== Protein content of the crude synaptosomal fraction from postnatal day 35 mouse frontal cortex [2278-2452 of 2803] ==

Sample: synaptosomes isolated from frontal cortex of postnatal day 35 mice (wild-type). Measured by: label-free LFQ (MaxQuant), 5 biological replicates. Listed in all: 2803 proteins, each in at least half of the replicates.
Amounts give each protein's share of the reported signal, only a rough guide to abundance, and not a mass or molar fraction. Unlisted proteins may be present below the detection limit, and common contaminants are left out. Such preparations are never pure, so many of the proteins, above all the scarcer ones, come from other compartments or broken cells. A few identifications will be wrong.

2278. Map2k6, Dual specificity mitogen-activated protein kinase kinase 6  28 ppm, usual location: nucleus and cytoplasm
2279. Exoc6b, Exocyst complex component 6B  28 ppm
2280. Cpd, Carboxypeptidase D  28 ppm, usual location: cell membrane
2281. Mrps5, Small ribosomal subunit protein uS5m  28 ppm, usual location: mitochondrion
2282. Fgg, Fibrinogen gamma chain  28 ppm, usual location: secreted
2283. Rae1, mRNA export factor  28 ppm, usual location: cytoplasm and nucleus
2284. Ppp6r2, Serine/threonine-protein phosphatase 6 regulatory subunit 2  28 ppm, usual location: cytoplasm
2285. Prkag2, 5'-AMP-activated protein kinase subunit gamma-2  28 ppm
2286. Rps10, Small ribosomal subunit protein eS10  28 ppm, usual location: cytoplasm and nucleus
2287. Pgm3, Phosphoacetylglucosamine mutase  28 ppm
2288. Eif1ax/Eif1a, Eukaryotic translation initiation factor 1A, X-chromosomal  28 ppm, usual location: cytoplasm
2289. Cdk5r2, Cyclin-dependent kinase 5 activator 2  28 ppm, usual location: cell membrane
2290. Slc2a1, Solute carrier family 2, facilitated glucose transporter member 1  28 ppm, usual location: cell membrane and photoreceptor inner segment
2291. Ppp1r21, Protein phosphatase 1 regulatory subunit 21  28 ppm, usual location: early endosome
2292. Eif6, Eukaryotic translation initiation factor 6  28 ppm, usual location: cytoplasm and nucleus
2293. Pgap1, GPI inositol-deacylase  28 ppm, usual location: endoplasmic reticulum
2294. Vps35l, VPS35 endosomal protein-sorting factor-like  28 ppm, usual location: membrane and endosome
2295. Brox, BRO1 domain-containing protein BROX  28 ppm, usual location: nucleus
2296. Tbc1d9b, TBC1 domain family member 9B  28 ppm, usual location: membrane
2297. Prpf19, Pre-mRNA-processing factor 19  28 ppm, usual location: nucleus and nucleoplasm
2298. Acbd3, Golgi resident protein GCP60  28 ppm, usual location: Golgi and mitochondrion
2299. Nmt2, Glycylpeptide N-tetradecanoyltransferase 2  28 ppm, usual location: cytoplasm and membrane
2300. Pabpc4, Polyadenylate-binding protein  28 ppm
2301. Msi2, RNA-binding protein Musashi homolog 2  28 ppm, usual location: cytoplasm
2302. Supv3l1, ATP-dependent RNA helicase SUPV3L1, mitochondrial  28 ppm, usual location: nucleus and mitochondrion
2303. Cpped1, Serine/threonine-protein phosphatase CPPED1  27 ppm, usual location: cytoplasm
2304. Elavl2, ELAV-like protein 2  27 ppm
2305. Fam171a1, Family with sequence similarity 171, member A1  27 ppm
2306. Cbx3, Chromobox protein homolog 3  27 ppm, usual location: nucleus
2307. Ptprj, Receptor-type tyrosine-protein phosphatase eta  27 ppm, usual location: cell membrane and cell projection
2308. Mia3, Transport and Golgi organization protein 1 homolog  27 ppm, usual location: endoplasmic reticulum
2309. Dnajc13, DnaJ heat shock protein family (Hsp40) member C13  27 ppm
2310. Sqstm1, Sequestosome-1  27 ppm, usual location: cytoplasmic vesicle and autophagosome
2311. Poldip2, Polymerase delta-interacting protein 2  27 ppm, usual location: mitochondrion and nucleus
2312. Akap1, A-kinase anchor protein 1, mitochondrial  27 ppm, usual location: mitochondrion and endoplasmic reticulum
2313. Tmem43, Transmembrane protein 43  27 ppm, usual location: endoplasmic reticulum and nucleus
2314. Sphkap, A-kinase anchor protein SPHKAP  27 ppm, usual location: cytoplasm
2315. Yme1l1, ATP-dependent zinc metalloprotease YME1L1  27 ppm, usual location: mitochondrion
2316. Aprt, Adenine phosphoribosyltransferase  27 ppm, usual location: cytoplasm
2317. Cnn3, Calponin-3  27 ppm
2318. Arcn1, Coatomer subunit delta  27 ppm, usual location: cytoplasm and Golgi
2319. Coasy, Bifunctional coenzyme A synthase  27 ppm, usual location: cytoplasm and mitochondrion
2320. Adcyap1r1, Pituitary adenylate cyclase-activating polypeptide type I receptor  27 ppm, usual location: cell membrane
2321. Rangap1, Ran GTPase-activating protein 1  27 ppm, usual location: cytoplasm and nucleus
2322. C2cd5, C2 domain-containing protein 5  27 ppm, usual location: cytoplasmic vesicle membrane and cytoplasm
2323. Prr7, Proline-rich protein 7  27 ppm, usual location: cell membrane and postsynaptic cell membrane
2324. Vamp7, Vesicle-associated membrane protein 7  27 ppm, usual location: cytoplasmic vesicle and secretory vesicle membrane
2325. Akt1, RAC-alpha serine/threonine-protein kinase  27 ppm, usual location: cytoplasm and nucleus
2326. Eps15, Epidermal growth factor receptor substrate 15  27 ppm, usual location: cytoplasm and cell membrane
2327. Lpcat1, Lysophosphatidylcholine acyltransferase 1  27 ppm, usual location: endoplasmic reticulum and Golgi
2328. Ftl1, Ferritin light chain 1  26 ppm, usual location: cytoplasm and cytoplasmic vesicle
2329. Nucb1, Nucleobindin-1  26 ppm, usual location: Golgi and cytoplasm
2330. Pik3r4, Phosphoinositide 3-kinase regulatory subunit 4  26 ppm, usual location: late endosome and cytoplasmic vesicle
2331. Eif4a3, Eukaryotic initiation factor 4A-III  26 ppm, usual location: nucleus and cytoplasm
2332. Arl2, ADP-ribosylation factor-like protein 2  26 ppm, usual location: mitochondrion and cytoplasm
2333. Gldc, Glycine dehydrogenase (decarboxylating), mitochondrial  26 ppm, usual location: mitochondrion
2334. Ncstn, Nicastrin  26 ppm, usual location: membrane and cytoplasmic vesicle membrane
2335. Ssb, Lupus La protein homolog  26 ppm, usual location: nucleus
2336. Slc4a3, Anion exchange protein 3  26 ppm, usual location: cell membrane
2337. Ptp4a1, Protein tyrosine phosphatase type IVA 1  26 ppm, usual location: cell membrane and early endosome
2338. Scn4b, Sodium channel regulatory subunit beta-4  26 ppm, usual location: cell membrane
2339. Glrx2, Glutaredoxin-2, mitochondrial  26 ppm, usual location: mitochondrion and nucleus
2340. Mrpl21, Large ribosomal subunit protein bL21m  26 ppm, usual location: mitochondrion
2341. Rabgap1, Rab GTPase-activating protein 1  26 ppm, usual location: cytoplasm and cytosol
2342. Armc6, Armadillo repeat-containing protein 6  26 ppm
2343. Gpc4, Glypican-4  26 ppm, usual location: cell membrane and secreted
2344. Brinp2, BMP/retinoic acid-inducible neural-specific protein 2  26 ppm, usual location: secreted
2345. Cryab, Alpha-crystallin B chain  26 ppm, usual location: cytoplasm and cytosol
2346. Gapvd1, GTPase-activating protein and VPS9 domain-containing protein 1  26 ppm, usual location: membrane and endosome
2347. Rtn4r, Reticulon-4 receptor  26 ppm, usual location: cell membrane and membrane raft
2348. Eif3k, Eukaryotic translation initiation factor 3 subunit K  26 ppm, usual location: nucleus and cytoplasm
2349. Lman2l, VIP36-like protein  26 ppm, usual location: endoplasmic reticulum and Golgi
2350. Mtif2, Translation initiation factor IF-2, mitochondrial  26 ppm, usual location: mitochondrion
2351. Necab2, N-terminal EF-hand calcium-binding protein 2  26 ppm, usual location: cytoplasm and cell projection
2352. Ttc9, Tetratricopeptide repeat protein 9A  26 ppm
2353. Asph, Aspartyl/asparaginyl beta-hydroxylase  26 ppm, usual location: endoplasmic reticulum and sarcoplasmic reticulum membrane
2354. Gba2, Non-lysosomal glucosylceramidase  26 ppm, usual location: endoplasmic reticulum and Golgi
2355. Arxes2/Arxes1, Adipocyte-related X-chromosome expressed sequence 2  26 ppm, usual location: endoplasmic reticulum
2356. Psmd9, 26S proteasome non-ATPase regulatory subunit 9  26 ppm
2357. Drg2, Developmentally-regulated GTP-binding protein 2  26 ppm, usual location: nucleus and cytoplasm
2358. Srp72, Signal recognition particle subunit SRP72  26 ppm
2359. Eif2s2, Eukaryotic translation initiation factor 2 subunit 2  26 ppm, usual location: cytoplasm and cytosol
2360. Kif3b, Kinesin-like protein KIF3B  26 ppm, usual location: cytoplasm and cytoskeleton
2361. Snrpd1, Small nuclear ribonucleoprotein Sm D1  26 ppm, usual location: cytoplasm and cytosol
2362. Emc7, Endoplasmic reticulum membrane protein complex subunit 7  26 ppm, usual location: endoplasmic reticulum
2363. Sms, Spermine synthase  26 ppm
2364. Tjp2, Tight junction protein 2  26 ppm, usual location: cell junction and adherens junction
2365. Tkfc, Triokinase/FMN cyclase  26 ppm
2366. Slc24a2, Sodium/potassium/calcium exchanger 2  26 ppm, usual location: cell membrane
2367. Pitpnm3, Membrane-associated phosphatidylinositol transfer protein 3  25 ppm, usual location: endomembrane system
2368. Pigs, GPI-anchor transamidase component PIGS  25 ppm, usual location: endoplasmic reticulum
2369. Oxsm, 3-oxoacyl-[acyl-carrier-protein] synthase, mitochondrial  25 ppm, usual location: mitochondrion
2370. Mprip, Myosin phosphatase Rho-interacting protein  25 ppm, usual location: cytoplasm and cytoskeleton
2371. Arhgap21, Rho GTPase-activating protein 21  25 ppm, usual location: Golgi and cell junction
2372. Clip3, CAP-Gly domain-containing linker protein 3  25 ppm, usual location: cell membrane and cytoplasm
2373. Spag9, C-Jun-amino-terminal kinase-interacting protein 4  25 ppm, usual location: cytoplasm and perinuclear region
2374. Mark4, MAP/microtubule affinity-regulating kinase 4  25 ppm, usual location: cytoplasm and cytoskeleton
2375. Arfgef3, Brefeldin A-inhibited guanine nucleotide-exchange protein 3  25 ppm, usual location: cytoplasmic vesicle and secretory vesicle
2376. Mrps7, Small ribosomal subunit protein uS7m  25 ppm, usual location: mitochondrion
2377. Crtc1, CREB-regulated transcription coactivator 1  25 ppm, usual location: cytoplasm and nucleus
2378. Mtmr7, Phosphatidylinositol-3-phosphate phosphatase MTMR7  25 ppm, usual location: cytoplasm and endomembrane system
2379. Ptpn9, Tyrosine-protein phosphatase non-receptor type 9  25 ppm, usual location: cytoplasm
2380. Carm1, Histone-arginine methyltransferase CARM1  25 ppm, usual location: nucleus and cytoplasm
2381. Fads1, Acyl-CoA (8-3)-desaturase  25 ppm, usual location: endoplasmic reticulum and mitochondrion
2382. Cldn10, Claudin-10  25 ppm, usual location: cell junction and tight junction
2383. Nos1, Nitric oxide synthase 1  25 ppm, usual location: cell membrane and sarcolemma
2384. Tiprl, TIP41-like protein  25 ppm, usual location: cytoplasm
2385. Chn1, N-chimaerin  25 ppm
2386. Evi5l, Ecotropic viral integration site 5 like  25 ppm
2387. Psme1, Proteasome activator complex subunit 1  25 ppm
2388. Hectd4, HECT domain E3 ubiquitin protein ligase 4  25 ppm
2389. Th, Tyrosine 3-monooxygenase  25 ppm, usual location: cytoplasm and perinuclear region
2390. Nova2, RNA-binding protein Nova-2  25 ppm, usual location: nucleus
2391. Fxr2, RNA-binding protein FXR2  25 ppm, usual location: cytoplasm and cytoplasmic ribonucleoprotein granule
2392. Cul4b, Cullin-4B  24 ppm, usual location: cytoplasm and nucleus
2393. Sec24b, SEC24 homolog B, COPII coat complex component  24 ppm
2394. Ubxn4, UBX domain-containing protein 4  24 ppm, usual location: endoplasmic reticulum and nucleus
2395. Mrpl40, Large ribosomal subunit protein mL40  24 ppm, usual location: mitochondrion
2396. Dpp7, Dipeptidyl peptidase 2  24 ppm, usual location: lysosome and cytoplasmic vesicle
2397. Pigk, GPI-anchor transamidase  24 ppm, usual location: endoplasmic reticulum
2398. Adgrl2, Adhesion G protein-coupled receptor L2  24 ppm, usual location: postsynaptic cell membrane
2399. Cdc42bpa, Serine/threonine-protein kinase MRCK alpha  24 ppm, usual location: cytoplasm and cell projection
2400. Glb1, Beta-galactosidase  24 ppm, usual location: lysosome
2401. Dnajc10, DnaJ homolog subfamily C member 10  24 ppm, usual location: endoplasmic reticulum
2402. Egfr, Epidermal growth factor receptor  24 ppm, usual location: cell membrane and endoplasmic reticulum
2403. Thsd7a, Thrombospondin type-1 domain-containing protein 7A  24 ppm, usual location: cell membrane and cell projection
2404. Lrrtm1, Leucine-rich repeat transmembrane neuronal protein 1  24 ppm, usual location: cell membrane and postsynaptic cell membrane
2405. Stim1, Stromal interaction molecule 1  24 ppm, usual location: cell membrane and endoplasmic reticulum
2406. Carmil1, F-actin-uncapping protein LRRC16A  24 ppm, usual location: cytoplasm and cytoskeleton
2407. Ptgr2, Prostaglandin reductase 2  24 ppm, usual location: cytoplasm
2408. Rnmt, mRNA cap guanine-N(7) methyltransferase  24 ppm, usual location: nucleus
2409. Sdcbp, Syntenin-1  24 ppm, usual location: cell junction and focal adhesion
2410. Ccdc88a, Girdin  24 ppm, usual location: cell membrane and cytoplasm
2411. Alad, Delta-aminolevulinic acid dehydratase  24 ppm, usual location: cytoplasm and cytosol
2412. Qars1, Glutamine--tRNA ligase  24 ppm, usual location: cytoplasm and cytosol
2413. Prmt1, Protein arginine N-methyltransferase 1  24 ppm, usual location: nucleus and nucleoplasm
2414. Sec63, Translocation protein SEC63 homolog  23 ppm, usual location: endoplasmic reticulum
2415. Bax, Apoptosis regulator BAX  23 ppm, usual location: mitochondrion and cytoplasm
2416. Plcb4, Phosphoinositide phospholipase C  23 ppm
2417. 2410002F23Rik, RIKEN cDNA 2410002F23 gene  23 ppm
2418. Plch2, 1-phosphatidylinositol 4,5-bisphosphate phosphodiesterase eta-2  23 ppm, usual location: cytoplasm and cell membrane
2419. Tnc, Tenascin  23 ppm, usual location: secreted and extracellular space
2420. Copz1, Coatomer subunit zeta-1  23 ppm, usual location: cytoplasm and Golgi
2421. Sgpl1, Sphingosine-1-phosphate lyase 1  23 ppm, usual location: endoplasmic reticulum
2422. Mrpl44, Large ribosomal subunit protein mL44  23 ppm, usual location: mitochondrion
2423. Dmwd, Dystrophia myotonica WD repeat-containing protein  23 ppm, usual location: cytoplasm and nucleus
2424. Fam114a2, Protein FAM114A2  23 ppm
2425. Gtpbp1, GTP-binding protein 1  23 ppm, usual location: cytoplasm
2426. Pak5, Serine/threonine-protein kinase PAK 5  23 ppm, usual location: mitochondrion and cytoplasm
2427. Slc4a8, Electroneutral sodium bicarbonate exchanger 1  23 ppm, usual location: cell membrane and apical cell membrane
2428. Fam98a, Protein FAM98A  23 ppm
2429. Gpsm1, G-protein-signaling modulator 1  23 ppm, usual location: cytoplasm and cytosol
2430. Fxr1, RNA-binding protein FXR1  23 ppm, usual location: cytoplasm and cytoplasmic ribonucleoprotein granule
2431. Fam98b, Protein FAM98B  23 ppm, usual location: nucleus and cytoplasm
2432. Hdac6, Protein deacetylase HDAC6  23 ppm, usual location: cytoplasm and cytoskeleton
2433. Atxn2l, Ataxin-2-like protein  23 ppm, usual location: membrane and cytoplasm
2434. Nans, N-acetylneuraminate-9-phosphate synthase  23 ppm, usual location: cytoplasm
2435. Mrps34, Small ribosomal subunit protein mS34  23 ppm, usual location: mitochondrion
2436. Atp13a1, Endoplasmic reticulum transmembrane helix translocase  23 ppm, usual location: endoplasmic reticulum
2437. Spock1, Testican-1  22 ppm, usual location: secreted and extracellular space
2438. Ccdc22, Coiled-coil domain-containing protein 22  22 ppm, usual location: endosome and cytoplasm
2439. Man1b1, Endoplasmic reticulum mannosyl-oligosaccharide 1,2-alpha-mannosidase  22 ppm, usual location: endoplasmic reticulum
2440. Sh2d5, SH2 domain-containing protein 5  22 ppm, usual location: postsynaptic density
2441. Arfgap2, ADP-ribosylation factor GTPase-activating protein 2  22 ppm, usual location: cytoplasm and Golgi
2442. Flad1, FAD synthase  22 ppm, usual location: cytoplasm
2443. Abracl, Costars family protein ABRACL  22 ppm
2444. Comt, Catechol O-methyltransferase  22 ppm, usual location: cytoplasm and cell membrane
2445. Anxa11, Annexin A11  22 ppm, usual location: cytoplasm and melanosome
2446. Rpap3, RNA polymerase II-associated protein 3  22 ppm
2447. Ptpn1, Tyrosine-protein phosphatase non-receptor type 1  22 ppm, usual location: endoplasmic reticulum
2448. Mrps9, Small ribosomal subunit protein uS9m  22 ppm, usual location: mitochondrion
2449. Tmem9, Proton-transporting V-type ATPase complex assembly regulator TMEM9  22 ppm, usual location: lysosome and late endosome membrane
2450. Dnajc7, DnaJ homolog subfamily C member 7  22 ppm, usual location: cytoplasm and nucleus
2451. Fga, Fibrinogen alpha chain  22 ppm, usual location: secreted
2452. Nudt5, ADP-sugar pyrophosphatase  22 ppm, usual location: nucleus